GPC6 (Glypican 6), Macaca mulatta

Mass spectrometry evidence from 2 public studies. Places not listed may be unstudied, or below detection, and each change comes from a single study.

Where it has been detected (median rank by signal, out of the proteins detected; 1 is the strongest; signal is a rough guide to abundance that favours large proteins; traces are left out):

* femoral artery	rank 1100 of 3500 (1 study)
* aortic arch	rank 1700 of 4800 (1 study)
* kidney	rank 2000 of 5900 (1 study)
* carotid artery	rank 1700 of 4500 (1 study)
* femoral vein	rank 1500 of 3300 (1 study)
* seminal plasma	rank 1100 of 1600 (1 study)
* uterus	rank 2600 of 4800 (1 study)
* ovary	rank 2900 of 4400 (1 study)
* pituitary gland	rank 3800 of 7200 (1 study)
* cecum	rank 3900 of 6500 (1 study)